**Dact2 (Dapper homolog 2) in Mus musculus**

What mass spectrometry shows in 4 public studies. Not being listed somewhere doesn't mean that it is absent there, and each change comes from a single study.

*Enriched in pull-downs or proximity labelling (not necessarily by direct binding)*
• biotin-phenol proximity-labeled streptavidin pull-downs from AAV-infected primary mouse cortical neurons | APEX2-CDK3 proximity labeling vs control AAV | quantified only in APEX2-CDK3 (n=3)
• biotinylated proteins captured from hippocampal CA1 pyramidal neurons of mice | PSD95 intrabody-TurboID vs control TurboID, wild-type mice, 1 month | quantified only in WT 1m PSD95 (n=4)
• biotinylated proteins captured from hippocampal CA1 of mice | PSD95-TurboID in stratum oriens vs control TurboID | quantified only in Stratum oriens (n=4)
• biotinylated proteins captured from hippocampal CA1 of mice | PSD95-TurboID in stratum radiatum vs control TurboID | quantified only in Stratum radiatum (n=4)
• biotinylated proteins captured from hippocampal CA1 pyramidal neurons of mice | PSD95 intrabody-TurboID vs control TurboID | quantified only in PSD95-TurboID (n=4)
• biotinylated proteins captured from hippocampal CA1 pyramidal neurons of mice | Homer1 intrabody-TurboID vs control TurboID | quantified only in Homer1-TurboID (n=4)

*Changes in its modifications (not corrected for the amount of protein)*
• S450 phosphorylation (Q7TN08): mouse embryonic stem cells (E14TG2a) differentiated towards epiblast-like cells | 72 h of epiblast-like cell induction vs untreated | 5.2× lower (n=4)
• S450 phosphorylation (Q7TN08): Erk1-knockout, Erk2-null mouse embryonic stem cells expressing analogue-sensitive Erk2 Q103A and inducible cRAF-ErT2 | 4OHT induction of cRAF-ErT2 (2 h) vs non-induced, both with DMSO | 2.1× higher (n=3)